Title: Drosophila melanogaster CG6479-RB, CG6479, isoform C

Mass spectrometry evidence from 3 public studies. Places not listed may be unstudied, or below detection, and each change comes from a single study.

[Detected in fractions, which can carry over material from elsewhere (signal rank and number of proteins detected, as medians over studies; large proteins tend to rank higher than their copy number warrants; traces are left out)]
embryo, nuclear matrix [rank 170 of 1300 (1 study)]
L2-4 cells, final pellet [rank 930 of 3300 (1 study)]

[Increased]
Fl(2)d knockdown vs lacZ control knockdown, in Drosophila S2R+ cells: 1.6× (n=4)
Virilizer knockdown vs lacZ control knockdown, in Drosophila S2R+ cells: 1.9× (n=4)